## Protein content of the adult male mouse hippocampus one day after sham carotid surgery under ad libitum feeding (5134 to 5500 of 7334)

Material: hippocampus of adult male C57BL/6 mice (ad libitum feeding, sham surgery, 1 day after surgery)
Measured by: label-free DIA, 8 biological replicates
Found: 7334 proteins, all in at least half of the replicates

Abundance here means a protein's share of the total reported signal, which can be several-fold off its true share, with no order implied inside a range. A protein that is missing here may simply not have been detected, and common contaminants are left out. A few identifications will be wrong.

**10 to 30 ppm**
0610012G03Rik (RIKEN cDNA 0610012G03 gene)
Abca8b (ABC-type organic anion transporter ABCA8B)
Abcd2 (ATP-binding cassette sub-family D member 2)
Ablim3 (Actin-binding LIM protein 3)
Aftph (Aftiphilin)
Agt (Angiotensinogen)
Ahnak2 (AHNAK nucleoprotein 2)
Aktip (AKT-interacting protein)
Alg1 (Chitobiosyldiphosphodolichol beta-mannosyltransferase)
Ankrd40 (Ankyrin repeat domain-containing protein 40)
Ankrd46 (Ankyrin repeat domain-containing protein 46)
Ano8 (Anoctamin-8)
Apc2 (Adenomatous polyposis coli protein 2)
Aqr (RNA helicase aquarius)
Arb2a (Cotranscriptional regulator ARB2A)
Arc (Activity-regulated cytoskeleton-associated protein)
Arhgef10 (Rho guanine nucleotide exchange factor 10)
Arhgef26 (Rho guanine nucleotide exchange factor (GEF) 26)
Arl6ip4 (ADP-ribosylation factor-like protein 6-interacting protein 4)
Arnt2 (Aryl hydrocarbon receptor nuclear translocator 2)
Ash2l (Set1/Ash2 histone methyltransferase complex subunit ASH2)
Asic2 (Acid-sensing ion channel 2)
Atg101 (Autophagy-related protein 101)
Bbs9 (Protein PTHB1)
Bloc1s1 (Biogenesis of lysosome-related organelles complex 1 subunit 1)
Bnip1 (Vesicle transport protein SEC20)
Borcs6 (BLOC-1-related complex subunit 6)
Bscl2 (Seipin)
Cactin (Splicing factor Cactin)
Cand2 (Cullin-associated NEDD8-dissociated protein 2)
Capn7 (Calpain-7)
Cc2d1b (Coiled-coil and C2 domain-containing protein 1B)
Ccdc25 (Coiled-coil domain-containing protein 25)
Ccdc43 (Coiled-coil domain-containing protein 43)
Ccdc85a (Coiled-coil domain-containing protein 85A)
Cd109 (CD109 antigen)
Cdc73 (Parafibromin)
Cdh19 (Cadherin 19, type 2)
Cdk5rap3 (CDK5 regulatory subunit-associated protein 3)
Cdk7 (Cyclin-dependent kinase 7)
Chrna4 (Neuronal acetylcholine receptor subunit alpha-4)
Chuk (Inhibitor of nuclear factor kappa-B kinase subunit alpha)
Clcn7 (H(+)/Cl(-) exchange transporter 7)
Cldn10 (Claudin-10)
Clec2l (C-type lectin domain family 2 member L)
Cnnm2 (Metal transporter CNNM2)
Cnnm4 (Metal transporter CNNM4)
Cnot3 (CCR4-NOT transcription complex subunit 3)
Cnst (Consortin)
Cog8 (Conserved oligomeric Golgi complex subunit 8)
Col12a1 (Collagen alpha-1(XII) chain)
Col6a2 (Collagen alpha-2(VI) chain)
Commd7 (COMM domain-containing protein 7)
Coq8b (Atypical kinase COQ8B, mitochondrial)
Cpeb2 (Cytoplasmic polyadenylation element-binding protein 2)
Crebbp (Histone lysine acetyltransferase CREBBP)
Creld2 (Protein disulfide isomerase Creld2)
Cry2 (Cryptochrome-2)
Crybb1 (Beta-crystallin B1)
Csmd3 (CUB and sushi domain-containing protein 3)
Csnk1g2 (Casein kinase I isoform gamma-2)
Cwc15 (Spliceosome-associated protein CWC15 homolog)
Cwf19l1 (CWF19-like protein 1)
Cyp4f14 (Leukotriene-B4 omega-hydroxylase 3)
Daglb (Diacylglycerol lipase-beta)
Dbh (Dopamine beta-hydroxylase)
Ddx20 (Probable ATP-dependent RNA helicase DDX20)
Ddx39a (ATP-dependent RNA helicase DDX39A)
Ddx47 (Probable ATP-dependent RNA helicase DDX47)
Ddx50 (ATP-dependent RNA helicase DDX50)
Disp2 (Protein dispatched homolog 2)
Dkk3 (Dickkopf-related protein 3)
Dnajb14 (DnaJ homolog subfamily B member 14)
Dolpp1 (Dolichyldiphosphatase 1)
Dsp (Desmoplakin)
Dusp14 (Dual specificity protein phosphatase 14)
Dusp19 (Dual specificity protein phosphatase 19)
Eef1akmt2 (EEF1A lysine methyltransferase 2)
Efnb2 (Ephrin-B2)
Eif1b (Eukaryotic translation initiation factor 1b)
Enpep (Glutamyl aminopeptidase)
Eogt (EGF domain-specific O-linked N-acetylglucosamine transferase)
Epha7 (Ephrin type-A receptor 7)
Ephb3 (Ephrin type-B receptor 3)
Eps8l2 (Epidermal growth factor receptor kinase substrate 8-like protein 2)
Erf (ETS domain-containing transcription factor ERF)
Evi2a (Protein EVI2A)
Exd2 (Exonuclease 3'-5' domain-containing protein 2)
Exosc5 (Exosome complex component RRP46)
Exosc8 (Exosome complex component RRP43)
Fam131b (Protein FAM131B)
Fam8a1 (Family with sequence similarity 8, member A1)
Fastkd2 (FAST kinase domain-containing protein 2, mitochondrial)
Fbln5 (Fibulin-5)
Fbxl15 (F-box/LRR-repeat protein 15)
Fbxl4 (F-box/LRR-repeat protein 4)
Fbxo10 (F-box only protein 10)
Fbxo4 (F-box only protein 4)
Fen1 (Flap endonuclease 1)
Fer (Tyrosine-protein kinase Fer)
Fgfr3 (Fibroblast growth factor receptor 3)
Fhit (Bis(5'-adenosyl)-triphosphatase)
Fitm2 (Acyl-coenzyme A diphosphatase FITM2)
Flrt1 (Leucine-rich repeat transmembrane protein FLRT1)
Foxk1 (Forkhead box protein K1)
Gan (Gigaxonin)
Ganc (Neutral alpha-glucosidase C)
Gc (Vitamin D-binding protein)
Gfm2 (Ribosome-releasing factor 2, mitochondrial)
Gfod2 (Glucose-fructose oxidoreductase domain-containing protein 2)
Gfra1 (GDNF family receptor alpha-1)
Gigyf1 (GRB10-interacting GYF protein 1)
Gla (Alpha-galactosidase A)
Gnpat (Dihydroxyacetone phosphate acyltransferase)
Golm2 (Protein GOLM2)
Gpc6 (Glypican-6)
Gpn1 (GPN-loop GTPase 1)
Gprasp1 (G-protein coupled receptor-associated sorting protein 1)
Grcc10 (Protein C10)
Grm4 (Metabotropic glutamate receptor 4)
Gsta2 (Glutathione S-transferase A2)
Gstt2 (Glutathione S-transferase theta-2)
Gtpbp3 (5-taurinomethyluridine-[tRNA] synthase subunit GTPB3, mitochondrial)
H3-5/H3c1/H3c2/… (Histone H3.3C)
Hcls1 (Hematopoietic lineage cell-specific protein)
Hdac3 (Histone deacetylase 3)
Hdgfl2 (Hepatoma-derived growth factor-related protein 2)
Herc2 (E3 ubiquitin-protein ligase HERC2)
Hikeshi (Protein Hikeshi)
Hmgb2 (High mobility group protein B2)
Htr1b (5-hydroxytryptamine receptor 1B)
Iap (IgE-binding protein)
Ift140 (Intraflagellar transport protein 140 homolog)
Igkc (Immunoglobulin kappa constant)
Igsf3 (Immunoglobulin superfamily member 3)
IntS13 (Integrator complex subunit 13)
Ipo13 (Importin-13)
Irf2bp1 (Interferon regulatory factor 2-binding protein 1)
Irgm1 (Immunity-related GTPase family M protein 1)
Itga3 (Integrin alpha-3)
Iws1 (Protein IWS1 homolog)
Jakmip1 (Janus kinase and microtubule-interacting protein 1)
Jakmip2 (Janus kinase and microtubule interacting protein 2)
Kcnh1 (Voltage-gated delayed rectifier potassium channel KCNH1)
Kcnq5 (Potassium voltage-gated channel subfamily KQT member 5)
Kcnt2 (Potassium channel subfamily T member 2)
Kctd13 (BTB/POZ domain-containing adapter for CUL3-mediated RhoA degradation protein 1)
Kctd3 (BTB/POZ domain-containing protein KCTD3)
Keap1 (Kelch-like ECH-associated protein 1)
Kif13b (Kinesin family member 13B)
Kif21b (Kinesin-like protein KIF21B)
Klc4 (Kinesin light chain 4)
Klhl3 (Kelch-like protein 3)
Kng1 (Kininogen-1)
Larp7 (La-related protein 7)
Ldah (Lipid droplet-associated hydrolase)
Ldb1 (LIM domain-binding protein 1)
Lipa (Lysosomal acid lipase/cholesteryl ester hydrolase)
Lmcd1 (LIM and cysteine-rich domains protein 1)
Lrch2 (Leucine-rich repeat and calponin homology domain-containing protein 2)
Lrrfip1 (Leucine-rich repeat flightless-interacting protein 1)
Lurap1 (Leucine rich adaptor protein 1)
Lyn (Tyrosine-protein kinase Lyn)
Maged2 (MAGE family member D2)
Man2b1 (Lysosomal alpha-mannosidase)
Manba (Beta-mannosidase)
Manea (Glycoprotein endo-alpha-1,2-mannosidase)
Map4k2 (Mitogen-activated protein kinase kinase kinase kinase 2)
Mast4 (Microtubule-associated serine/threonine-protein kinase 4)
Matn4 (Matrilin-4)
Mbd2 (Methyl-CpG-binding domain protein 2)
Mcmbp (Mini-chromosome maintenance complex-binding protein)
Mef2c (Myocyte-specific enhancer factor 2C)
Mef2d (Myocyte-specific enhancer factor 2D)
Megf9 (Multiple epidermal growth factor-like domains protein 9)
Micall1 (MICAL-like protein 1)
Mief1 (Mitochondrial dynamics protein MID51)
Miga1 (Mitoguardin 1)
Mindy2 (Ubiquitin carboxyl-terminal hydrolase MINDY-2)
Mindy4 (Probable ubiquitin carboxyl-terminal hydrolase MINDY-4)
Mkln1 (Muskelin)
Mpped2 (Metallophosphoesterase MPPED2)
Mrpl43 (Large ribosomal subunit protein mL43)
Mrpl44 (Large ribosomal subunit protein mL44)
Mrpl50 (Large ribosomal subunit protein mL50)
Mtus2 (Microtubule-associated tumor suppressor candidate 2 homolog)
Myo9a (Unconventional myosin-IXa)
Myrip (Rab effector MyRIP)
Nelfb (Negative elongation factor B)
Neu4 (Sialidase-4)
Nfkb1 (Nuclear factor NF-kappa-B p105 subunit)
Npm3 (Nucleoplasmin-3)
Nprl3 (GATOR1 complex protein NPRL3)
Nudt8 (Mitochondrial coenzyme A diphosphatase NUDT8)
Nup37 (Nucleoporin Nup37)
Ogfrl1 (Opioid growth factor receptor-like protein 1)
Os9 (Protein OS-9)
Ovca2 (Esterase OVCA2)
P4htm (Transmembrane prolyl 4-hydroxylase)
Paat (ATPase PAAT)
Paf1 (RNA polymerase II-associated factor 1 homolog)
Pag1 (Phosphoprotein associated with glycosphingolipid-enriched microdomains 1)
Pald1 (Paladin)
Pard6a (Partitioning defective 6 homolog alpha)
Parg (Poly(ADP-ribose) glycohydrolase)
Parl (Presenilin-associated rhomboid-like protein, mitochondrial)
Patl1 (Protein PAT1 homolog 1)
Pcdhac2 (Protocadherin alpha C2)
Pcid2 (PCI domain-containing protein 2)
Pcm1 (Pericentriolar material 1 protein)
Pcnx3 (Pecanex-like protein 3)
Pcsk1 (Neuroendocrine convertase 1)
Pdcd2 (Programmed cell death protein 2)
Pdf (Peptide deformylase, mitochondrial)
Pdlim7 (PDZ and LIM domain protein 7)
Pdp2 ([Pyruvate dehydrogenase [acetyl-transferring]]-phosphatase 2, mitochondrial)
Penk (Proenkephalin-A)
Phf2 (Lysine-specific demethylase PHF2)
Phf20l1 (PHD finger protein 20-like protein 1)
Phka2 (Phosphorylase b kinase regulatory subunit alpha, liver isoform)
Phkg2 (Phosphorylase b kinase gamma catalytic chain, liver/testis isoform)
Pigg (GPI ethanolamine phosphate transferase 2)
Pigu (GPI-anchor transamidase component PIGU)
Pik3c2a (Phosphatidylinositol 4-phosphate 3-kinase C2 domain-containing subunit alpha)
Plcxd2 (PI-PLC X domain-containing protein 2)
Plekha2 (Pleckstrin homology domain-containing family A member 2)
Plekha7 (Pleckstrin homology domain-containing family A member 7)
Plekho2 (Pleckstrin homology domain-containing family O member 2)
Plxdc2 (Plexin domain-containing protein 2)
Pold1 (DNA polymerase delta catalytic subunit)
Polr2a (DNA-directed RNA polymerase II subunit RPB1)
Polr2m (DNA-directed RNA polymerase II subunit GRINL1A)
Pon3 (Serum paraoxonase/lactonase 3)
Potegl (POTE ankyrin domain family, member G like)
Ppcs (Phosphopantothenate--cysteine ligase)
Ppp1r14b (Protein phosphatase 1 regulatory subunit 14B)
Prelp (Prolargin)
Prickle1 (Prickle-like protein 1)
Prr3 (Proline-rich protein 3)
Psen1 (Presenilin-1)
Psmd10 (26S proteasome non-ATPase regulatory subunit 10)
Ptbp3 (Polypyrimidine tract-binding protein 3)
Ptgfrn (Prostaglandin F2 receptor negative regulator)
Ptk7 (Inactive tyrosine-protein kinase 7)
Ptprr (Receptor-type tyrosine-protein phosphatase R)
Ptpru (Receptor-type tyrosine-protein phosphatase U)
Ptrhd1 (Putative peptidyl-tRNA hydrolase PTRHD1)
Q8BN57 (Protein C3orf33 homolog)
Q9CRC3 (UPF0235 protein C15orf40 homolog)
Qtrt2 (Queuine tRNA-ribosyltransferase accessory subunit 2)
Rab13 (Ras-related protein Rab-13)
Raf1 (RAF proto-oncogene serine/threonine-protein kinase)
Raver1 (Ribonucleoprotein PTB-binding 1)
Rbck1 (RanBP-type and C3HC4-type zinc finger-containing protein 1)
Rbm15 (RNA-binding protein 15)
Rbm22 (Pre-mRNA-splicing factor RBM22)
Rbm26 (RNA-binding protein 26)
Rbm27 (RNA-binding protein 27)
Rbms1 (RNA-binding motif, single-stranded-interacting protein 1)
Rcan2 (Calcipressin-2)
Rdh13 (Retinol dehydrogenase 13)
Renbp (N-acylglucosamine 2-epimerase)
Rfx3 (Transcription factor RFX3)
Riox1 (Ribosomal oxygenase 1)
Rit2 (GTP-binding protein Rit2)
Rnf112 (RING finger protein 112)
Rnf114 (E3 ubiquitin-protein ligase RNF114)
Rnf2 (E3 ubiquitin-protein ligase RING2)
Rnf20 (E3 ubiquitin-protein ligase BRE1A)
Rnf25 (E3 ubiquitin-protein ligase RNF25)
Rpl36a (Large ribosomal subunit protein eL42)
Rps6ka4 (Ribosomal protein S6 kinase alpha-4)
Rrp1 (Ribosomal RNA processing protein 1 homolog A)
Rusc1 (AP-4 complex accessory subunit RUSC1)
S100a4 (Protein S100-A4)
Scaper (S phase cyclin A-associated protein in the ER)
Sco1 (Protein SCO1 homolog, mitochondrial)
Scpep1 (Retinoid-inducible serine carboxypeptidase)
Sdc3 (Syndecan-3)
Sec23b (Protein transport protein Sec23B)
Sgsh (Heparan N-sulfatase)
Sharpin (Sharpin)
Sin3a (Paired amphipathic helix protein Sin3a)
Slc12a4 (Solute carrier family 12 member 4)
Slc13a5 (Na(+)/citrate cotransporter)
Slc22a23 (Solute carrier family 22 member 23)
Slc25a29 (Mitochondrial basic amino acids transporter)
Slc25a53 (Solute carrier family 25, member 53)
Slc4a2 (Anion exchange protein 2)
Slc5a3 (Sodium/myo-inositol cotransporter)
Slc7a1 (High affinity cationic amino acid transporter 1)
Slc7a11 (Cystine/glutamate transporter)
Slitrk3 (SLIT and NTRK-like protein 3)
Slitrk4 (SLIT and NTRK-like protein 4)
Smarcal1 (SWI/SNF-related matrix-associated actin-dependent regulator of chromatin subfamily A-like protein 1)
Smg1 (Serine/threonine-protein kinase SMG1)
Smn1 (Survival motor neuron protein)
Snx19 (Sorting nexin-19)
Snx24 (Sorting nexin-24)
Snx7 (Sorting nexin-7)
Spg21 (Maspardin)
Spns1 (Protein spinster homolog 1)
Spred2 (Sprouty-related, EVH1 domain-containing protein 2)
Srcap (Snf2-related CREBBP activator protein)
St8sia3 (Alpha-N-acetylneuraminate alpha-2,8-sialyltransferase ST8SIA3)
Stambpl1 (AMSH-like protease)
Stard3nl (STARD3 N-terminal-like protein)
Stau1 (Double-stranded RNA-binding protein Staufen homolog 1)
Stxbp2 (Syntaxin-binding protein 2)
Sv2c (Synaptic vesicle glycoprotein 2C)
Taok3 (Serine/threonine-protein kinase TAO3)
Tatdn1 (Deoxyribonuclease TATDN1)
Tax1bp1 (Tax1-binding protein 1 homolog)
Tbc1d14 (TBC1 domain family member 14)
Tbc1d4 (TBC1 domain family member 4)
Tcaf1 (TRPM8 channel-associated factor 1)
Telo2 (Telomere length regulation protein TEL2 homolog)
Tex10 (Testis-expressed protein 10)
Tfb1m (Dimethyladenosine transferase 1, mitochondrial)
Tgfb1i1 (Transforming growth factor beta-1-induced transcript 1 protein)
Th (Tyrosine 3-monooxygenase)
Thap11 (THAP domain-containing protein 11)
Thg1l (Probable tRNA(His) guanylyltransferase)
Thoc1 (THO complex subunit 1)
Thoc6 (THO complex subunit 6 homolog)
Timm10 (Mitochondrial import inner membrane translocase subunit Tim10)
Tmem214 (Transmembrane protein 214)
Tmem63c (Osmosensitive cation channel TMEM63C)
Tmf1 (TATA element modulatory factor)
Tmppe (Transmembrane protein with metallophosphoesterase domain)
Tnip1 (TNFAIP3-interacting protein 1)
Top3b (DNA topoisomerase 3-beta-1)
Tor1b (Torsin-1B)
Trak1 (Trafficking kinesin-binding protein 1)
Trim33 (E3 ubiquitin-protein ligase TRIM33)
Trmt11 (tRNA (guanine(10)-N(2))-methyltransferase TRMT11)
Tsen34 (tRNA-splicing endonuclease subunit Sen34)
Tspan13 (Tetraspanin-13)
Ttbk2 (Tau-tubulin kinase 2)
Tyw5 (tRNA wybutosine-synthesizing protein 5)
Ubac1 (Ubiquitin-associated domain-containing protein 1)
Ube2b (Ubiquitin-conjugating enzyme E2 B)
Ube2g1 (Ubiquitin-conjugating enzyme E2 G1)
Ube2v1 (Ubiquitin-conjugating enzyme E2 variant 1)
Ubl7 (Ubiquitin-like protein 7)
Ubr2 (E3 ubiquitin-protein ligase UBR2)
Uevld (Ubiquitin-conjugating enzyme E2 variant 3)
Ugt8 (2-hydroxyacylsphingosine 1-beta-galactosyltransferase)
Unc80 (Protein unc-80 homolog)
Usp25 (Ubiquitin carboxyl-terminal hydrolase 25)
Usp33 (Ubiquitin carboxyl-terminal hydrolase 33)
Usp35 (Ubiquitin specific peptidase 35)
Vasp (Vasodilator-stimulated phosphoprotein)
Vldlr (Very low-density lipoprotein receptor)
Vps9d1 (VPS9 domain-containing protein 1)
Vrk1 (Serine/threonine-protein kinase VRK1)
Vtn (Vitronectin)
Wdr20 (WD repeat domain 20)
Wsb2 (WD repeat and SOCS box-containing protein 2)
Wwc1 (Protein KIBRA)
Xpo4 (Exportin-4)
Xpo6 (Exportin-6)
Yipf3 (Protein YIPF3)
Yod1 (Ubiquitin thioesterase OTU1)
Zcchc24 (Zinc finger CCHC domain-containing protein 24)
Zftraf1 (Zinc finger TRAF-type-containing protein 1)
Zfyve19 (Abscission/NoCut checkpoint regulator)